== PA2019 Resistance-Nodulation-Cell Division (RND) multidrug efflux membrane fusion protein in Pseudomonas aeruginosa [G3XD21] ==

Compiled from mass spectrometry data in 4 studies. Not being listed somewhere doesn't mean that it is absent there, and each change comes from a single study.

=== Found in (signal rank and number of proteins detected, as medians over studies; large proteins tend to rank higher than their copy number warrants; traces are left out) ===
  cultured cells (Pseudomonas aeruginosa with Pseudomonas phage phiKZ)  rank 1300 of 3300 (1 study)
  cultured cells (Pseudomonas aeruginosa with Pseudomonas phage WCHPA-P1)  rank 1600 of 3400 (1 study)

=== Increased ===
  Pseudomonas aeruginosa clinical isolate LESB58 grown in cation-adjusted Mueller-Hinton broth | carbenicillin (4 h) vs untreated 4 h control | 2.3× (n=4)
  Pseudomonas aeruginosa PAO1 cells grown in LB | 60 min vs 0 min after spectinomycin, in lon disruption mutant | 1.4× (n=3)